== MDG1 – Signal transduction protein MDG1, Saccharomyces cerevisiae [P53885] ==

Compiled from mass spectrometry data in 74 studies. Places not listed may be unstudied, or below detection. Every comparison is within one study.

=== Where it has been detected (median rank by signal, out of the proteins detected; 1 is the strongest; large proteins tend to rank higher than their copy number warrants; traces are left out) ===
colonies	no. 470 of 2500 (1 study)
meiotic cells	no. 940 of 2600 (1 study)
cultured cells	no. 1100 of 3300 (66 studies, middle half 920 to 1500)

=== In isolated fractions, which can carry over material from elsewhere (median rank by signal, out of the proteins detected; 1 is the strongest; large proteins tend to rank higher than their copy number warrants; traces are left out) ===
cultured cells, 78,000 g pellet	no. 840 of 2800 (1 study)
cultured cells, crude membranes	no. 990 of 3500 (1 study)

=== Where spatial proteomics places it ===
plasma membrane	yeast cells

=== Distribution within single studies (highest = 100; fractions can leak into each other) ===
fractions of cultured cells: crude membranes 100, whole 89, ER membranes, Rtn1 immunoisolation 27, carbonate-washed membranes 24
fractions of cultured cells: 30 kDa filter retentate 100, 50 kDa filter retentate 90, 100 kDa filter retentate 32

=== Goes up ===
2 h glycerol at 37°C vs glucose, wild type — Saccharomyces cerevisiae BY4741 cells — 1.8x (n=4)
desiccated and rehydrated soluble fraction vs total lysate — clarified lysate of Saccharomyces cerevisiae BY4742 cells from log-phase culture — 1.8x (n=3)
ethanol vs glucose as carbon source, wild type — Saccharomyces cerevisiae cells — 3.3x (n=4)
oleate vs glucose as carbon source — whole cells of Saccharomyces cerevisiae strain BY4741 — 1.8x (n=4)
prior heat shock vs no heat shock, 1 h glucose starvation — haploid Saccharomyces cerevisiae cells grown in SCD medium — 1.6x (n=4)

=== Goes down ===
Hsf1 depletion with Msn2/Msn4 deletion vs control strain, at 37 °C for 30 min — Saccharomyces cerevisiae anchor-away strain cells — 2x (n=3)
2 h recovery vs YPE growth, wild type — Saccharomyces cerevisiae cells — 2x (n=3)
UPF3 deletion vs wild type — Saccharomyces cerevisiae cells — 1.6x (n=4)
atg13 pho81 double deletion vs wild type, both under nitrogen starvation — Saccharomyces cerevisiae W303-derived yeast cells — 1.5x (n=3)

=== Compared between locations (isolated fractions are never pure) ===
Elo3-isolated ER membranes vs whole cell lysate — Saccharomyces cerevisiae cells expressing Elo3 bait grown in SCD complete medium — 4.3x lower (n=3)
Rtn1-isolated ER membranes vs whole cell lysate — Saccharomyces cerevisiae cells expressing Rtn1 bait grown in SCD complete medium — 4.1x lower (n=3)

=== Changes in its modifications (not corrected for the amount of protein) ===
S160 phosphorylation (P53885): starvation vs exponential growth — Saccharomyces cerevisiae BY4741 cells — 1.7x higher (n=2)
S233 phosphorylation (P53885): starvation vs exponential growth — Saccharomyces cerevisiae BY4741 cells — 3.2x higher (n=2)
S263 phosphorylation (P53885): 8 days of starvation vs exponential growth, both untreated — Saccharomyces cerevisiae cells grown in SD medium — 9.9x higher (n=3)
S263 phosphorylation (P53885): starvation vs exponential growth — Saccharomyces cerevisiae BY4741 cells — 9.3x higher (n=2)
S287 phosphorylation (P53885): nitrogen starvation vs exponential growth, wild type — Saccharomyces cerevisiae wild-type cells grown in synthetic dextrose complete medium — 3x higher (n=6)
S288 phosphorylation (P53885): heat shock vs exponential growth, both untreated — Saccharomyces cerevisiae cells grown in SD medium — 3.3x lower (n=3)
S288 phosphorylation (P53885): nitrogen starvation vs exponential growth, wild type — Saccharomyces cerevisiae wild-type cells grown in synthetic dextrose complete medium — 1.6x higher (n=6)
S288 phosphorylation (P53885): starvation vs exponential growth — Saccharomyces cerevisiae BY4741 cells — 1.7x lower (n=2)
S291 phosphorylation (P53885): heat shock vs exponential growth, both untreated — Saccharomyces cerevisiae cells grown in SD medium — 3.2x lower (n=3)
S291 phosphorylation (P53885): nitrogen starvation vs exponential growth, wild type — Saccharomyces cerevisiae wild-type cells grown in synthetic dextrose complete medium — 7.5x higher (n=6)
S291 phosphorylation (P53885): starvation vs exponential growth — Saccharomyces cerevisiae BY4741 cells — 2.1x lower (n=2)
S297 phosphorylation (P53885): rapamycin for 1 h vs untreated, in npr1 deletion cells — Saccharomyces cerevisiae cells grown in synthetic dextrose complete medium — 2.7x higher (n=3)
S297 phosphorylation (P53885): 8 days of starvation vs exponential growth, both untreated — Saccharomyces cerevisiae cells grown in SD medium — 2x higher (n=3)
S297 phosphorylation (P53885): heat shock vs exponential growth, both untreated — Saccharomyces cerevisiae cells grown in SD medium — 17x lower (n=3)
S297 phosphorylation (P53885): nitrogen starvation vs exponential growth, wild type — Saccharomyces cerevisiae wild-type cells grown in synthetic dextrose complete medium — 2.9x higher (n=6)